## Target engagement of the ALDH1A inhibitor NCT-505 at 30 µM in human MDA-MB-468 breast cancer cells

MDA-MB-468 breast cancer cells were pre-treated with 30 µM NCT-505 before labeling with the retinal-like activity-based probe STA-181. NCT-505 is usually described as a selective ALDH1A1 inhibitor, but in this study it also blocked ALDH1A3. Labeled proteins were clicked to biotin, enriched on avidin and measured by label-free mass spectrometry. These samples were compared with cells that received the probe alone.

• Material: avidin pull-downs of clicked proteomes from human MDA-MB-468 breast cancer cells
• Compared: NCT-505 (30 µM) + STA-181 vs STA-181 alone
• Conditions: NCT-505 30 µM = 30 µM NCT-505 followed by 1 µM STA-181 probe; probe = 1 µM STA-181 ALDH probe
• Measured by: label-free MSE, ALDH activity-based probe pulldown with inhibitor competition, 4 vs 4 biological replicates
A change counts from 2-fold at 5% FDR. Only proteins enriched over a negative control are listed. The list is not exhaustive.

Of 439 proteins compared, none was higher and 2 lower in “NCT-505 30 µM” than in “probe”.

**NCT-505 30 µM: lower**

| Gene | Name | Fold change | q |
| --- | --- | --- | --- |
| ALDH1A3 | Retinaldehyde dehydrogenase 3 | 12-fold | 1e-08 |
| ALDH1A1 | Aldehyde dehydrogenase 1A1 | 3.7-fold | 4e-06 |

At this dose, labeling of ALDH1A3 dropped strongly and ALDH1A1 also decreased.